**del-6 – DEgenerin Like in Caenorhabditis elegans**

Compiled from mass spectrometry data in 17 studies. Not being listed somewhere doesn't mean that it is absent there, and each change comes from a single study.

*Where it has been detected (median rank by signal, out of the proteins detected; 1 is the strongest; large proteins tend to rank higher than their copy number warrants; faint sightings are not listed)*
- whole animal [rank 1400 of 5500 (2 studies, 1200 to 1700)]
- dauer larva [rank 1200 of 3100 (1 study)]
- young adult [rank 1600 of 5200 (2 studies, 1200 to 2100)]
- whole organism [rank 1600 of 3800 (5 studies, 500 to 2000)]
- larva [rank 1600 of 3300 (1 study)]
- adult worm [rank 1300 of 2100 (1 study)]
- whole body [rank 2000 of 5100 (4 studies, 1700 to 2500)]

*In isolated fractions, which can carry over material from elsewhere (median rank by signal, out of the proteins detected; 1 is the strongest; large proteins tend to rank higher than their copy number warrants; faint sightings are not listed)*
- whole animal, polysomes [rank 690 of 2900 (1 study)]

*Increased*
- adult day 5 vs adult day 1 [single whole adult Caenorhabditis elegans worms]: 1.8x (n=11)
- added Hsp17 vs no added chaperone [soluble fraction of lysate from non-synchronized hsp-17 deletion Caenorhabditis elegans heated at 37 °C]: 1.5x (n=4)

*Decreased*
- adult day 10 vs adult day 5 [single whole adult Caenorhabditis elegans worms]: 2.3x (n=10)
- UV-B (60 mJ/cm2, 6 h) vs mock treatment [whole L1 larvae of Caenorhabditis elegans lin-52(n771) mutants]: 1.6x (n=5)
- L3 larvae (exiting dauer) vs dauer larvae [whole daf-2(e1370) mutant Caenorhabditis elegans larvae]: 1.9x (n=3)
- day 6 vs day 0, wild type [insoluble protein aggregates from Caenorhabditis elegans]: 3.7x (n=3)
- ufd-3 mutant vs wild type [whole Caenorhabditis elegans worms]: 1.8x (n=3)
- daf-2(e1370) vs wild type, both at day 15 of adulthood [whole adult C. elegans worms]: 4.1x (n=4)
- adult day 12 vs adult day 2, both control RNAi [whole adult Caenorhabditis elegans worms fed E. coli HT115]: 2.5x (n=5)
- rpn-6 RNAi vs empty vector RNAi [whole day 5 adult Caenorhabditis elegans worms]: quantified only in Vector RNAi (n=3)